## Oryza sativa Probable DNA gyrase subunit A, chloroplastic/mitochondrial (GYRA)

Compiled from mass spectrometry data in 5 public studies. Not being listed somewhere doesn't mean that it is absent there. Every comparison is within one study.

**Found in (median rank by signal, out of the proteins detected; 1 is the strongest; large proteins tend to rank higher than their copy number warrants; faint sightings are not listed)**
• leaf; rank 1800 of 6800 (4 studies, 920 to 3500)
• shoot; rank 1700 of 4300 (1 study)
• shoot (Oryza sativa with Rhizoctonia solani); rank 1800 of 4300 (1 study)
• leaf (Oryza sativa with Magnaporthe oryzae); rank 1400 of 2300 (1 study)
• seed; rank 2900 of 6000 (1 study)